SEC24A (Uncharacterized protein), Gallus gallus [E1BSA7]

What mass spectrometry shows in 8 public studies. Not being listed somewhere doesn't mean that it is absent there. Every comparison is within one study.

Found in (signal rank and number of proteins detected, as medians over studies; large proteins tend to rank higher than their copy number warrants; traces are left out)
  midbrain [#1200 of 5800 (1 study)]
  DT40 cells [#1100 of 5100 (2 studies)]
  liver [#1100 of 5300 (1 study)]
  bursa of Fabricius (Gallus gallus with Reticuloendotheliosis virus) [#1200 of 5600 (1 study)]
  chondrogenic micromass culture [#1300 of 5900 (1 study)]
  brain [#1600 of 6300 (1 study)]
  embryonic fibroblasts [#1100 of 2300 (1 study)]

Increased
  chondrogenic micromass cultures from chicken embryonic limb bud chondroprogenitor cells | day 6 vs day 1 of chondrogenic culture | 1.9x (n=3)